**DBR1 (DBR1 protein), Bos taurus**

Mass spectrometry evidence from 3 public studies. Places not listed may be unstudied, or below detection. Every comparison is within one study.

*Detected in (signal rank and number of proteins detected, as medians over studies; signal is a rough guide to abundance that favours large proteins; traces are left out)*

• MDBK cells (Bos taurus with Caprine alphaherpesvirus 1) — #2000 of 3100 (1 study)
• MDBK cells — #2100 of 3100 (1 study)
• submandibular gland — #2100 of 3100 (1 study)
• myoblasts — #3300 of 4800 (1 study)

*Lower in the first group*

• primary bovine myoblast lines derived from skeletal muscle and expanded in culture | conventional differentiation medium vs undifferentiated myoblasts in myoblast medium | 1.5x (n=2)